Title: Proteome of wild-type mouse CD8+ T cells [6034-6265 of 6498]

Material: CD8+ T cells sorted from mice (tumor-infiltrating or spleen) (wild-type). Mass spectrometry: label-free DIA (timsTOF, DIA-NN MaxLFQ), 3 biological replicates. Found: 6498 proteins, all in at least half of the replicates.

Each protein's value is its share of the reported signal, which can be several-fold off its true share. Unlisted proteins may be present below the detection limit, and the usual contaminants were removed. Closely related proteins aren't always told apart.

Interferon regulatory factor 6 (Irf6): 7.2 ppm; TOG array regulator of axonemal microtubules protein 1 (Togaram1): 7.2 ppm; Actin nucleation-promoting factor WASL (Wasl): 7.2 ppm; Glycerophosphodiester phosphodiesterase 1 (Gde1): 7.1 ppm; Tyrosine-protein kinase ABL1 (Abl1): 7.1 ppm; Multiple inositol polyphosphate phosphatase 1 (Minpp1): 7.1 ppm; Endoplasmic reticulum mannosyl-oligosaccharide 1,2-alpha-mannosidase (Man1b1): 7.1 ppm; Coiled-coil domain-containing protein 92 (Ccdc92): 7.1 ppm; E3 ubiquitin-protein ligase COP1 (Cop1): 7.1 ppm; U11/U12 small nuclear ribonucleoprotein 25 kDa protein (Snrnp25): 7.1 ppm; Protein fem-1 homolog A-A (Fem1aa): 7.1 ppm; Asparagine synthetase [glutamine-hydrolyzing] (Asns): 7.1 ppm; Leucine-rich repeat-containing protein 1 (Lrrc1): 7.1 ppm; Lysine-specific demethylase 4C (Kdm4c): 7.1 ppm; Thiosulfate sulfurtransferase/rhodanese-like domain-containing protein 3 (Tstd3): 7.1 ppm; Signal-induced proliferation-associated 1-like protein 1 (Sipa1l1): 7.1 ppm; StAR-related lipid transfer protein 3 (Stard3): 7.1 ppm; Methylmalonic aciduria type A homolog, mitochondrial (Mmaa): 7.1 ppm; Thymosin beta (Tmsb15b2): 7.1 ppm; Fructose-bisphosphate aldolase C (Aldoc): 7.1 ppm; Mitochondrial adenyl nucleotide antiporter SLC25A25 (Slc25a25): 7.1 ppm; Centriolar and ciliogenesis-associated protein HYLS1 (Hyls1): 7.1 ppm; Intraflagellar transport protein 140 homolog (Ift140): 7.1 ppm; Protein Niban 2 (Niban2): 7 ppm; Abasic site processing protein HMCES (Hmces): 7 ppm; Glutathione S-transferase Mu 5 (Gstm5): 7 ppm; Immunoglobulin kappa variable 5-39 (Igkv5-39): 7 ppm; E3 ubiquitin ligase TRAF3IP2 (Traf3ip2): 7 ppm.
Probable tRNA (uracil-O(2)-)-methyltransferase (Trmt44): 7 ppm; Uncharacterized protein C6orf47 homolog (D17h6s53e): 7 ppm; rRNA N(6)-adenosine-methyltransferase METTL5 (Mettl5): 7 ppm; E3 ubiquitin-protein ligase Praja-1 (Pja1): 7 ppm; Pseudouridylate synthase TRUB2, mitochondrial (Trub2): 7 ppm; Cytochrome c oxidase assembly factor 6 homolog (Coa6): 7 ppm; Aurora kinase B (Aurkb): 7 ppm; Poliovirus receptor (Pvr): 6.9 ppm; PHD finger-like domain-containing protein 5A (Phf5a): 6.9 ppm; Prenylcysteine oxidase 1-like (Pcyox1l): 6.9 ppm; Glutaminyl-peptide cyclotransferase-like protein (Qpctl): 6.9 ppm; Glycogen debranching enzyme (Agl): 6.9 ppm; Bridging integrator 3 (Bin3): 6.9 ppm; Centrosomal protein of 44 kDa (Cep44): 6.9 ppm; Alpha-mannosidase 2x (Man2a2): 6.9 ppm; Glucocorticoid-induced transcript 1 protein (Glcci1): 6.9 ppm; Catenin alpha-1 (Ctnna1): 6.9 ppm; SUMO-interacting motif-containing protein 1 (Simc1): 6.9 ppm; Nuclear receptor subfamily 2 group C member 1 (Nr2c1): 6.9 ppm; Vasculin-like protein 1 (Gpbp1l1): 6.9 ppm; Man(5)GlcNAc(2)-PP-dolichol translocation protein RFT1 (Rft1): 6.9 ppm; STARD3 N-terminal-like protein (Stard3nl): 6.9 ppm; Nicotinamide/nicotinic acid mononucleotide adenylyltransferase 1 (Nmnat1): 6.9 ppm; Very long chain fatty acid elongase 1 (Elovl1): 6.9 ppm; Histidine ammonia-lyase (Hal): 6.9 ppm; snRNA-activating protein complex subunit 3 (Snapc3): 6.9 ppm; WW domain-containing oxidoreductase (Wwox): 6.8 ppm; Little elongation complex subunit 2 (Ice2): 6.8 ppm.
Autophagy-related protein 13 (Atg13): 6.8 ppm; NADPH-dependent diflavin oxidoreductase 1 (Ndor1): 6.8 ppm; ATP-binding cassette sub-family B member 10, mitochondrial (Abcb10): 6.8 ppm; CCR4-NOT transcription complex subunit 6 (Cnot6): 6.8 ppm; Protein JTB (Jtb): 6.8 ppm; AF4/FMR2 family member 1 (Aff1): 6.8 ppm; Focal adhesion kinase 1 (Ptk2): 6.8 ppm; SH2B adapter protein 1 (Sh2b1): 6.8 ppm; Zinc transporter ZIP10 (Slc39a10): 6.8 ppm; Protein CLEC16A (Clec16a): 6.8 ppm; Ubiquitin-like protein 5 (Ubl5): 6.8 ppm; Bridge-like lipid transfer protein family member 2 (Bltp2): 6.8 ppm; DALR anticodon-binding domain-containing protein 3 (Dalrd3): 6.7 ppm; Zinc finger and SCAN domain-containing protein 21 (Zscan21): 6.7 ppm; RecQ-mediated genome instability protein 1 (Rmi1): 6.7 ppm; Alpha-N-acetyl-neuraminyl-2,3-beta-galactosyl-1,3-N-acetyl-galactosaminide alpha-2,6-sialyltransferase (St6galnac4): 6.7 ppm; Retinoid-inducible serine carboxypeptidase (Scpep1): 6.7 ppm; Molybdopterin synthase catalytic subunit (Mocs2): 6.7 ppm; Bromodomain and WD repeat-containing protein 1 (Brwd1): 6.7 ppm; Thiopurine S-methyltransferase (Tpmt): 6.7 ppm; Phosphorylase b kinase regulatory subunit beta (Phkb): 6.6 ppm; Secretory carrier-associated membrane protein 1 (Scamp1): 6.6 ppm; Lysine-specific demethylase 4B (Kdm4b): 6.6 ppm; Leukocyte-associated immunoglobulin-like receptor 1 (Lair1): 6.6 ppm; Probable phospholipid-transporting ATPase IIB (Atp9b): 6.6 ppm; Zinc finger protein OZF (Znf146): 6.6 ppm; Nuclear envelope integral membrane protein 2 (Nemp2): 6.6 ppm; Xyloside xylosyltransferase 1 (Xxylt1): 6.6 ppm.
Actin maturation protease (Actmap): 6.6 ppm; StAR-related lipid transfer protein 4 (Stard4): 6.6 ppm; Ataxin 7-like 2 (Atxn7l2): 6.6 ppm; AT-rich interactive domain-containing protein 3A (Arid3a): 6.6 ppm; Small ribosomal subunit protein uS3m (Mrps24): 6.6 ppm; E3 ubiquitin-protein ligase RNF138 (Rnf138): 6.6 ppm; RIKEN cDNA A630001G21 gene (A630001G21Rik): 6.5 ppm; Ubiquitin carboxyl-terminal hydrolase BAP1 (Bap1): 6.5 ppm; Syntaxin-binding protein 1 (Stxbp1): 6.5 ppm; 5-hydroxymethyl-dUMP N-hydrolase (Dnph1): 6.5 ppm; E3 ISG15--protein ligase Herc6 (Herc6): 6.5 ppm; Plastin-3 (Pls3): 6.5 ppm; Zinc finger and BTB domain-containing protein 44 (Zbtb44): 6.5 ppm; WD repeat and coiled-coil-containing protein (Wdcp): 6.5 ppm; Golgin subfamily A member 1 (Golga1): 6.5 ppm; Transmembrane protein 179B (Tmem179b): 6.5 ppm; Very long chain fatty acid elongase 5 (Elovl5): 6.5 ppm; Neugrin (Ngrn): 6.5 ppm; Chromodomain-helicase-DNA-binding protein 9 (Chd9): 6.5 ppm; Long-chain fatty acid transport protein 6 (Slc27a6): 6.5 ppm; Polyprenol dehydrogenase (Dhrsx): 6.5 ppm; Origin recognition complex subunit 1 (Orc1): 6.5 ppm; CD166 antigen (Alcam): 6.5 ppm; OX-2 membrane glycoprotein (Cd200): 6.4 ppm; Neurotrophin receptor-interacting factor 1 (Nrif1): 6.4 ppm; H(+)/Cl(-) exchange transporter 3 (Clcn3): 6.4 ppm; D-glucuronyl C5-epimerase (Glce): 6.4 ppm; Probable methyltransferase-like protein 25 (Mettl25): 6.4 ppm.
Tumor necrosis factor alpha-induced protein 8-like protein 1 (Tnfaip8l1): 6.4 ppm; T cell receptor alpha variable 8-1 (Trav8-1): 6.4 ppm; Protein POF1B (Pof1b): 6.4 ppm; NOP protein chaperone 1 (Nopchap1): 6.4 ppm; EGF domain-specific O-linked N-acetylglucosamine transferase (Eogt): 6.4 ppm; F-box/LRR-repeat protein 15 (Fbxl15): 6.4 ppm; Tumor necrosis factor alpha-induced protein 3 (Tnfaip3): 6.4 ppm; DCN1-like protein 3 (Dcun1d3): 6.4 ppm; GPI alpha-1,4-mannosyltransferase I, catalytic subunit (Pigm): 6.4 ppm; N-acetylglucosamine-1-phosphotransferase subunits alpha/beta (Gnptab): 6.4 ppm; Rho family-interacting cell polarization regulator 1 (Ripor1): 6.4 ppm; WD repeat-containing protein 47 (Wdr47): 6.3 ppm; Protein FAM193A (Fam193a): 6.3 ppm; NCK-interacting protein with SH3 domain (Nckipsd): 6.3 ppm; Sentrin-specific protease 8 (Senp8): 6.3 ppm; Kelch domain-containing protein 3 (Klhdc3): 6.3 ppm; Protein Smaug homolog 2 (Samd4b): 6.3 ppm; Leucine-zipper-like transcriptional regulator 1 (Lztr1): 6.3 ppm; Guanine nucleotide-binding protein subunit beta-like protein 1 (Gnb1l): 6.3 ppm; B-cell receptor CD22 (Cd22): 6.3 ppm; N-lysine methyltransferase KMT5A (Kmt5a): 6.3 ppm; Zinc finger protein 646 (Zfp646): 6.2 ppm; Centrosomal protein of 85 kDa (Cep85): 6.2 ppm; UBX domain-containing protein 8 (Ubxn8): 6.2 ppm; Phospholysine phosphohistidine inorganic pyrophosphate phosphatase (Lhpp): 6.2 ppm; Zinc finger E-box-binding homeobox 1 (Zeb1): 6.2 ppm; snRNA-activating protein complex subunit 4 (Snapc4): 6.2 ppm; Rieske domain-containing protein (Rfesd): 6.2 ppm.
Estradiol 17 beta-dehydrogenase 5 (Akr1c6): 6.2 ppm; E3 ubiquitin-protein ligase E3D (Ube3d): 6.2 ppm; Trans-Golgi network integral membrane protein 1 (Tgoln1/Tgoln2): 6.2 ppm; AP1AR (Ap1ar): 6.2 ppm; Dedicator of cytokinesis protein 1 (Dock1): 6.1 ppm; Serpin B5 (Serpinb5): 6.1 ppm; Abscission/NoCut checkpoint regulator (Zfyve19): 6.1 ppm; Engulfment and cell motility protein 3 (Elmo3): 6.1 ppm; Transmembrane and coiled-coil domains protein 1 (Tmcc1): 6.1 ppm; Sterol regulatory element-binding protein 2 (Srebf2): 6.1 ppm; INO80 complex subunit D (Ino80d): 6.1 ppm; Proton-activated chloride channel (Pacc1): 6.1 ppm; DET1 homolog (Det1): 6.1 ppm; Trimeric intracellular cation channel type B (Tmem38b): 6.1 ppm; Cytidine and dCMP deaminase domain-containing protein 1 (Cdadc1): 6.1 ppm; Protein unc-119 homolog A (Unc119): 6.1 ppm; WD repeat-containing protein 53 (Wdr53): 6 ppm; Phospholipid transfer protein C2CD2L (C2cd2l): 6 ppm; Inositol 1,4,5-trisphosphate receptor-interacting protein-like 1 (Itpripl1): 6 ppm; Ubiquitin-related modifier 1 (Urm1): 6 ppm; 2'-5'-oligoadenylate synthase-like protein 2 (Oasl2): 6 ppm; Polyamine-transporting ATPase 13A3 (Atp13a3): 6 ppm; Serine/threonine-protein kinase MRCK gamma (Cdc42bpg): 6 ppm; ATP-dependent translocase ABCB1 (Abcb1b): 6 ppm; Protein FAM193B (Fam193b): 6 ppm; Dymeclin (Dym): 6 ppm; snRNA-activating protein complex subunit 1 (Snapc1): 6 ppm; Protein BTG1 (Btg1): 6 ppm.
tRNA (cytosine(38)-C(5))-methyltransferase (Trdmt1): 5.9 ppm; Kinesin-like protein KIF20B (Kif20b): 5.9 ppm; Forkhead box N2 (Foxn2): 5.9 ppm; ELKS/Rab6-interacting/CAST family member 1 (Erc1): 5.9 ppm; E3 ubiquitin-protein ligase TRIM35 (Trim35): 5.9 ppm; JmjC domain-containing protein 8 (Jmjd8): 5.9 ppm; Zinc finger and BTB domain-containing protein 20 (Zbtb20): 5.9 ppm; Endoplasmic reticulum-Golgi intermediate compartment protein 3 (Ergic3): 5.9 ppm; U11/U12 small nuclear ribonucleoprotein 48 kDa protein (Snrnp48): 5.9 ppm; Solute carrier family 12 member 9 (Slc12a9): 5.8 ppm; PR domain zinc finger protein 15 (Prdm15): 5.8 ppm; Lysine-rich coiled-coil protein 1 (Krcc1): 5.8 ppm; Lysine-specific demethylase 4A (Kdm4a): 5.8 ppm; Calmodulin-regulated spectrin-associated protein 2 (Camsap2): 5.8 ppm; Alpha-ketoglutarate-dependent dioxygenase alkB homolog 7, mitochondrial (Alkbh7): 5.7 ppm; Arf-GAP with Rho-GAP domain, ANK repeat and PH domain-containing protein 2 (Arap2): 5.7 ppm; Histone acetyltransferase KAT2B (Kat2b): 5.7 ppm; Neuroplastin (Nptn): 5.7 ppm; Peroxisomal membrane protein PEX13 (Pex13): 5.7 ppm; rRNA N(6)-adenosine-methyltransferase ZCCHC4 (Zcchc4): 5.7 ppm; BCL2/adenovirus E1B 19 kDa protein-interacting protein 2 (Bnip2): 5.7 ppm; NADPH oxidase 2 (Cybb): 5.7 ppm; F-BAR domain only protein 2 (Fcho2): 5.7 ppm; Class II histocompatibility antigen, M beta 1 chain (H2-DMb1): 5.7 ppm; DnaJ homolog subfamily B member 9 (Dnajb9): 5.7 ppm; Ligand of Numb protein X 2 (Lnx2): 5.7 ppm; Diacylglycerol kinase beta (Dgkb): 5.7 ppm; Protein phosphatase Slingshot homolog 1 (Ssh1): 5.6 ppm.
L-seryl-tRNA(Sec) kinase (Pstk): 5.6 ppm; Tyrosine-protein kinase BTK (Btk): 5.6 ppm; Glutathione hydrolase 5 proenzyme (Ggt5): 5.6 ppm; Coiled-coil domain-containing protein 77 (Ccdc77): 5.6 ppm; Spermatogenesis-associated protein 2 (Spata2): 5.6 ppm; Biotinidase (Btd): 5.6 ppm; N-lysine methyltransferase SETD6 (Setd6): 5.6 ppm; Integrin alpha-IIb (Itga2b): 5.6 ppm; Kinetochore-associated protein DSN1 homolog (Dsn1): 5.6 ppm; DNA-directed RNA polymerase III subunit RPC7 (Polr3g): 5.6 ppm; Son of sevenless homolog 2 (Sos2): 5.5 ppm; GTP-binding protein 10 (Gtpbp10): 5.5 ppm; Rhomboid domain-containing protein 2 (Rhbdd2): 5.5 ppm; CD177 antigen (Cd177): 5.5 ppm; Putative monooxygenase p33MONOX (P33monox): 5.5 ppm; Tetratricopeptide repeat domain 13 (Ttc13): 5.5 ppm; RecQ-like DNA helicase BLM (Blm): 5.5 ppm; Mitochondrial S-adenosylmethionine carrier protein (Slc25a26): 5.5 ppm; Kinase D-interacting substrate of 220 kDa (Kidins220): 5.5 ppm; Transcription factor TFIIIB component B'' homolog (Bdp1): 5.4 ppm; Target of rapamycin complex 2 subunit MAPKAP1 (Mapkap1): 5.4 ppm; Immunoglobulin kappa chain variable 9-120 (Igkv9-120): 5.4 ppm; Glutathione S-transferase A4 (Gsta4): 5.4 ppm; HEAT repeat-containing protein 5A (Heatr5a): 5.4 ppm; AN1-type zinc finger protein 5 (Zfand5): 5.4 ppm; Endothelin-converting enzyme 1 (Ece1): 5.4 ppm; Protein dpy-30 homolog (Dpy30): 5.4 ppm; SEC14-like protein 1 (Sec14l1): 5.4 ppm.
Ankyrin repeat domain-containing protein 27 (Ankrd27): 5.4 ppm; Phosphatidylinositol N-acetylglucosaminyltransferase subunit Q (Pigq): 5.3 ppm; Gem-associated protein 8 (Gemin8): 5.3 ppm; Zinc finger protein 219 (Znf219): 5.3 ppm; Coiled-coil domain-containing protein 126 (Ccdc126): 5.3 ppm; BRD4-interacting chromatin-remodeling complex-associated protein-like (Bicral): 5.3 ppm; UDP-glucose 6-dehydrogenase (Ugdh): 5.3 ppm; Aldehyde dehydrogenase 1A1 (Aldh1a1): 5.3 ppm.